Clostridioides difficile CD630_22100 (ABC-type transport system, multidrug-family ATP-binding/permease)

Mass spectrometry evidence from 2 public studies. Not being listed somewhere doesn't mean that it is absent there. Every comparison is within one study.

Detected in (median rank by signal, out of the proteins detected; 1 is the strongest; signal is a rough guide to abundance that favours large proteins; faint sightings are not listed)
* cultured cells (Clostridioides difficile with Agathobacter rectalis) [rank 800 of 1700 (1 study)]
* cultured cells [rank 860 of 1900 (1 study)]

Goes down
* spores vs vegetative cells [spores of Clostridioides difficile 630 vs vegetative cells of Clostridioides difficile 630 grown in culture]: 4.2× (n=3)